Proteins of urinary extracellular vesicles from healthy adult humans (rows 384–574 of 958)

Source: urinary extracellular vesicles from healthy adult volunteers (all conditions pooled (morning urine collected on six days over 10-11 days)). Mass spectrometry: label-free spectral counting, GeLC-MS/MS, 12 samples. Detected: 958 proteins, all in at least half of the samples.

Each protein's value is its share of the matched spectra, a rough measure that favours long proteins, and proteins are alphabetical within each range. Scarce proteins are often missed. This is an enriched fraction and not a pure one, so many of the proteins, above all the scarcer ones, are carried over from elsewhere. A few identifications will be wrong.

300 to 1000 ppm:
Alpha-2-macroglobulin (A2M): usual location: secreted; Cytoplasmic aconitate hydratase (ACO1): usual location: cytoplasm and cytosol; Prostatic acid phosphatase (ACP3): usual location: secreted and cell membrane; Adenylosuccinate synthetase (ADSS); Aldo-keto reductase family 7 member A3 (AKR7A3): usual location: cytoplasm; Delta-aminolevulinic acid dehydratase (ALAD): usual location: cytoplasm and cytosol; Aldehyde dehydrogenase 1A1 (ALDH1A1): usual location: cytoplasm and cytosol; Aldehyde dehydrogenase family 3 member B1 (ALDH3B1): usual location: cell membrane; Protein AMBP (AMBP): usual location: secreted and endoplasmic reticulum; Aldehyde oxidase (AOX1): usual location: cytoplasm; ADP-ribosylation factor-like protein 3 (ARL3): usual location: Golgi and cytoplasm; Actin-related protein 2/3 complex subunit 4 (ARPC4): usual location: cytoplasm and cytoskeleton; Bifunctional purine biosynthesis protein ATIC (ATIC): usual location: cytoplasm and cytosol; Sodium/potassium-transporting ATPase subunit beta-1 (ATP1B1): usual location: cell membrane and apical cell membrane; V-type proton ATPase subunit d 1 (ATP6V0D1): usual location: membrane and lysosome; V-type proton ATPase subunit C 2 (ATP6V1C2); V-type proton ATPase subunit E 1 (ATP6V1E1): usual location: apical cell membrane and cytoplasmic vesicle; Probable phospholipid-transporting ATPase IIA (ATP9A): usual location: early endosome membrane and recycling endosome membrane; Attractin (ATRN): usual location: cell membrane and secreted; Cyclin-Y (B7Z8E4); Breast carcinoma amplified sequence 1 (BCAS1); Myc box-dependent-interacting protein 1 (BIN1): usual location: nucleus and cytoplasm; Basigin (BSG): usual location: melanosome and cell membrane; Calpain small subunit 1 (CAPNS1): usual location: cytoplasm and cell membrane; F-actin-capping protein subunit alpha-1 (CAPZA1): usual location: cytoplasm and cytoskeleton.
F-actin-capping protein subunit alpha-2 (CAPZA2); T-complex protein 1 subunit delta (CCT4): usual location: cytoplasm and melanosome; Cell adhesion molecule CEACAM7 (CEACAM7): usual location: cell membrane and apical cell membrane; Cofilin 1 (Non-muscle), isoform CRA_a (CFL1); Charged multivesicular body protein 4a (CHMP4A): usual location: cytoplasmic vesicle membrane and late endosome membrane; Charged multivesicular body protein 4c (CHMP4C): usual location: cytoplasm and cytosol; Claudin-3 (CLDN3): usual location: cell junction and tight junction; Chloride intracellular channel protein 3 (CLIC3): usual location: nucleus and membrane; Chloride intracellular channel protein 6 (CLIC6): usual location: cytoplasm and cell membrane; Copine-2 (CPNE2): usual location: cytoplasm and nucleus; Copine-5 (CPNE5): usual location: perikaryon and cell projection; Carboxypeptidase Q (CPQ): usual location: endoplasmic reticulum and Golgi; Crk-like protein (CRKL); Ketimine reductase mu-crystallin (CRYM): usual location: cytoplasm; Quinone oxidoreductase (CRYZ): usual location: cytoplasm; Carboxy-terminal domain RNA polymerase II polypeptide A small phosphatase 1 (CTDSP1): usual location: nucleus; Dystroglycan 1 (DAG1): usual location: secreted and extracellular space; D-dopachrome decarboxylase (DDT): usual location: cytoplasm; DnaJ homolog subfamily A member 1 (DNAJA1): usual location: membrane and cytoplasm; Dynamin-2 (DNM2): usual location: cytoplasm and cytoskeleton; Carcinoembryonic antigen-related cell adhesion molecule 1 (E7ET43); Elongation factor 2 (EEF2): usual location: cytoplasm and nucleus; EF-hand domain-containing protein D1 (EFHD1): usual location: mitochondrion; EF-hand domain-containing protein D2 (EFHD2): usual location: membrane raft; Eukaryotic initiation factor 4A-I (EIF4A1): usual location: cytoplasm and perinuclear region.
Fatty acid-binding protein, liver (FABP1): usual location: cytoplasm; Fidgetin-like protein 1 (FIGNL1): usual location: nucleus and cytoplasm; Fibronectin (FN1): usual location: secreted and extracellular space; Tyrosine-protein kinase FRK (FRK): usual location: cytoplasm and nucleus; Cordon-bleu protein-like 1 (G8JL86); Growth arrest-specific protein 6 (GAS6): usual location: secreted; Glutamine amidotransferase-like class 1 domain-containing protein 1 (GATD1): usual location: secreted and early endosome; Grancalcin (GCA): usual location: cytoplasm and cytoplasmic granule membrane; Gamma-glutamyl hydrolase (GGH): usual location: secreted and extracellular space; PDZ domain-containing protein GIPC1 (GIPC1): usual location: cytoplasm and membrane; Golgi-associated plant pathogenesis-related protein 1 (GLIPR2): usual location: Golgi; Guanine nucleotide-binding protein subunit alpha-12 (GNA12): usual location: cell membrane and lateral cell membrane; Guanine nucleotide-binding protein subunit alpha-13 (GNA13): usual location: cell membrane and melanosome; Guanine nucleotide-binding protein subunit alpha-14 (GNA14); Glucosamine-6-phosphate deaminase 1 (GNPDA1): usual location: cytoplasm; Glucosamine 6-phosphate N-acetyltransferase (GNPNAT1): usual location: Golgi and endosome membrane; Glycerol-3-phosphate dehydrogenase [NAD(+)], cytoplasmic (GPD1): usual location: cytoplasm; G-protein coupled receptor family C group 5 member B (GPRC5B): usual location: cell membrane and cytoplasmic vesicle membrane; Alanine aminotransferase 1 (GPT): usual location: cytoplasm; Growth hormone-regulated TBC protein 1 (GRTP1); Gelsolin (GSN): usual location: cytoplasm and cytoskeleton; Glutathione S-transferase Mu 1 (GSTM1): usual location: cytoplasm; Glutathione S-transferase omega-1 (GSTO1): usual location: cytoplasm and cytosol; Histone H4 (H4C1): usual location: nucleus and chromosome; HCBP1 (HCBP1).
HLA class I histocompatibility antigen, A alpha chain (HLA-A): usual location: cell membrane and endoplasmic reticulum; Histamine N-methyltransferase (HNMT): usual location: cytoplasm; Basement membrane-specific heparan sulfate proteoglycan core protein (HSPG2): usual location: secreted and extracellular space; Intercellular adhesion molecule 1 (ICAM1): usual location: membrane; Interferon-induced transmembrane protein 1 (IFITM1): usual location: cell membrane and lysosome; Insulin-like growth factor-binding protein complex acid labile subunit (IGFALS): usual location: secreted and extracellular space; Immunoglobulin superfamily member 8 (IGSF8): usual location: cell membrane; Ras GTPase-activating-like protein IQGAP2 (IQGAP2); T-cell immunomodulatory protein (ITFG1): usual location: secreted and membrane; Integrin alpha-3 (ITGA3): usual location: cell membrane and cell projection; Integrin beta-1 (ITGB1): usual location: cell membrane and cell projection; Kalirin (KALRN): usual location: cytoplasm and cytoskeleton; BTB/POZ domain-containing protein KCTD12 (KCTD12): usual location: presynaptic cell membrane and postsynaptic cell membrane; Kinesin-1 heavy chain (KIF5B): usual location: cytoplasm and cytoskeleton; Prostate-specific antigen (KLK3): usual location: secreted; Importin subunit beta-1 (KPNB1): usual location: cytoplasm and nucleus; Keratin, type II cytoskeletal 5 (KRT5): usual location: cytoplasm; Keratin, type II cytoskeletal 6B (KRT6B); Leucine-rich repeat-containing protein 57 (LRRC57): usual location: membrane; E3 ubiquitin-protein ligase LRSAM1 (LRSAM1): usual location: cytoplasm; Leukotriene A-4 hydrolase (LTA4H): usual location: cytoplasm; Mannosyl-oligosaccharide 1,2-alpha-mannosidase IA (MAN1A1): usual location: Golgi; S-adenosylmethionine synthase isoform type-2 (MAT2A); Macrophage migration inhibitory factor (MIF): usual location: secreted and cytoplasm; MIT domain-containing protein 1 (MITD1): usual location: late endosome membrane and midbody.
MOB kinase activator 1B (MOB1B): usual location: cytoplasm and nucleus; Membrane protein, palmitoylated 5 (MAGUK p55 subfamily member 5) (MPP5); MSTP133 (MST133); Myotrophin (MTPN): usual location: cytoplasm and nucleus; Mucin-13 (MUC13): usual location: cell membrane and apical cell membrane; Multivesicular body subunit 12B (MVB12B): usual location: endosome and late endosome membrane; Matrix remodeling-associated protein 8 (MXRA8): usual location: cell membrane and cell junction; Myosin light polypeptide 6 (MYL6); Alpha-soluble NSF attachment protein (NAPA): usual location: cell membrane; E3 ubiquitin-protein ligase NEDD4-like (NEDD4L): usual location: cytoplasm and Golgi; Na(+)/H(+) exchange regulatory cofactor NHE-RF2 (NHERF2): usual location: endomembrane system and nucleus; Deaminated glutathione amidase (NIT1): usual location: mitochondrion and cytoplasm; Omega-amidase NIT2 (NIT2): usual location: cytoplasm; 5'-nucleotidase (NT5E); Obg-like ATPase 1 (OLA1): usual location: cytoplasm and nucleus; Olfactomedin-4 (OLFM4): usual location: secreted and extracellular space; Phosphofurin acidic cluster sorting protein 1 (PACS1): usual location: Golgi; PACSIN2 protein (PACSIN2); Serine/threonine-protein kinase PAK 4 (PAK4): usual location: cytoplasm; Poly(rC)-binding protein 1 (PCBP1): usual location: nucleus and cytoplasm; Platelet-derived growth factor receptor beta (PDGFRB): usual location: cell membrane and cytoplasmic vesicle; PDZ and LIM domain protein 5 (PDLIM5): usual location: postsynaptic density and presynapse; Peflin (PEF1): usual location: cytoplasm and endoplasmic reticulum; Xaa-Pro dipeptidase (PEPD); ATP-dependent 6-phosphofructokinase, liver type (PFKL): usual location: cytoplasm.
Profilin-2 (PFN2): usual location: cytoplasm and cytoskeleton; Prolactin-inducible protein (PIP): usual location: secreted; Serine/threonine-protein kinase N2 (PKN2): usual location: cytoplasm and nucleus; 1-phosphatidylinositol 4,5-bisphosphate phosphodiesterase gamma-2 (PLCG2): usual location: membrane raft; Phospholipid phosphatase-related protein type 1 (PLPPR1): usual location: cell membrane and cell projection; Plexin-B2 (PLXNB2): usual location: cell membrane; Protein kinase C delta type (PRKCD): usual location: cytoplasm and perinuclear region; Endothelial protein C receptor (PROCR): usual location: membrane; Prostasin (PRSS8): usual location: cell membrane and secreted; Phosphoserine aminotransferase (PSAT1); Proteasome subunit alpha type-4 (PSMA4): usual location: cytoplasm and nucleus; N-acetyltaurine hydrolase (PTER): usual location: cytoplasm and cytosol; Dihydropteridine reductase (QDPR); Ras-related protein Rab-13 (RAB13): usual location: cell membrane and cytoplasmic vesicle membrane; Ras-related protein Rab-18 (RAB18): usual location: endoplasmic reticulum and Golgi; RAB1B protein (RAB1B); Ras-related protein Rab-27B (RAB27B): usual location: membrane and late endosome; Ras-related protein Rab-3A (RAB3A): usual location: cytoplasm and cytosol; Ras-related protein Rab-3B (RAB3B): usual location: cell membrane and Golgi; Ras-related protein Rab-3D (RAB3D): usual location: cell membrane; RAB6A protein (RAB6A); Ras-related protein Rab-6B (RAB6B): usual location: Golgi and endoplasmic reticulum; Ras-related protein Rab-8A (RAB8A): usual location: cell membrane and Golgi; Rho-related GTP-binding protein RhoG (RHOG): usual location: cell membrane; Rhophilin-2 (RHPN2): usual location: cytoplasm and perinuclear region.
Rho family-interacting cell polarization regulator 1 (RIPOR1): usual location: cytoplasm and Golgi; Ras-related protein R-Ras (RRAS): usual location: cell membrane; RuvB-like 1 (RUVBL1): usual location: nucleus and nucleoplasm; Secretory carrier-associated membrane protein 1 (SCAMP1): usual location: Golgi and recycling endosome membrane; Semaphorin-5A (SEMA5A): usual location: membrane; Septin-2 (SEPTIN2): usual location: cytoplasm and cytoskeleton; Plasma protease C1 inhibitor (SERPING1): usual location: secreted; Serine hydroxymethyltransferase, cytosolic (SHMT1): usual location: cytoplasm; Tyrosine-protein phosphatase non-receptor type substrate 1 (SIRPA): usual location: membrane; Sodium-dependent phosphate transport protein 4 (SLC17A3): usual location: endoplasmic reticulum and cell membrane; Excitatory amino acid transporter 3 (SLC1A1): usual location: cell membrane and apical cell membrane; Solute carrier family 22 member 13 (SLC22A13): usual location: apical cell membrane; Solute carrier family 22 member 6 (SLC22A6): usual location: basolateral cell membrane and basal cell membrane; Organic anion transporter 3 (SLC22A8): usual location: basolateral cell membrane; Sodium-dependent phosphate transport protein 2C (SLC34A3): usual location: apical cell membrane; Sodium/glucose cotransporter 1 (SLC5A1): usual location: apical cell membrane; Sodium/mannose cotransporter SLC5A10 (SLC5A10): usual location: apical cell membrane; Sodium/myo-inositol cotransporter 2 (SLC5A11): usual location: membrane and apical cell membrane; Protein smoothened (SMO): usual location: cell membrane and cell projection; Acid sphingomyelinase-like phosphodiesterase 3b (SMPDL3B); Gamma-synuclein (SNCG): usual location: cytoplasm and perinuclear region; Sepiapterin reductase (SPR): usual location: cytoplasm; Protein phosphatase Slingshot homolog 3 (SSH3): usual location: cytoplasm and cytoskeleton; Hsc70-interacting protein (ST13): usual location: cytoplasm; Putative protein FAM10A4 (ST13P4): usual location: cytoplasm.
Putative protein FAM10A5 (ST13P5): usual location: cytoplasm; START domain-containing protein 10 (STARD10): usual location: cell projection and cilium; Serine/threonine-protein kinase STK11 (STK11): usual location: nucleus and cytoplasm; T-complex protein 1 subunit alpha (TCP1): usual location: cytoplasm and cytosol; TOM1-like protein 1 (TOM1L1): usual location: Golgi and endosome membrane; Tubulin alpha-4A chain (TUBA4A): usual location: cytoplasm and cytoskeleton; UDP-glucose 6-dehydrogenase (UGDH); UTP--glucose-1-phosphate uridylyltransferase (UGP2): usual location: cytoplasm; Vesicle-associated membrane protein 2 (VAMP2): usual location: cytoplasmic vesicle and secretory vesicle; Vesicle-associated membrane protein 3 (VAMP3): usual location: early endosome membrane and recycling endosome membrane; Vasorin (VASN): usual location: membrane and secreted; Villin-1 (VIL1): usual location: cytoplasm and cytoskeleton; Vacuolar protein sorting-associated protein 37D (VPS37D): usual location: late endosome membrane; Actin-binding protein WASF2 (WASF2): usual location: cytoplasm and cytoskeleton; NEDD4-like E3 ubiquitin-protein ligase WWP1 (WWP1): usual location: cytoplasm and cell membrane; Zinc finger CCCH-type antiviral protein 1 (ZC3HAV1): usual location: cytoplasm and nucleus.